== RSPO2 – R-spondin-2 in Homo sapiens ==

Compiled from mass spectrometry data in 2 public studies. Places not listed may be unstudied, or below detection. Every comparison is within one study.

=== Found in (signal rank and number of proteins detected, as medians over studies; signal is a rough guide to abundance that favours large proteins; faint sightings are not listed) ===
- telencephalic organoids [no. 810 of 5900 (1 study)]
- brain organoids (Homo sapiens with Oropouche virus) [no. 1000 of 5200 (1 study)]

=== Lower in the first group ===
- brain organoids derived from human induced pluripotent stem cells; prototypic OROV BeAn infection vs mock: 1.9-fold (n=3)
- intact dorsal forebrain-enriched telencephalic organoids grown from human H9 embryonic stem cells; day 60 vs day 40: 2.4-fold (n=3)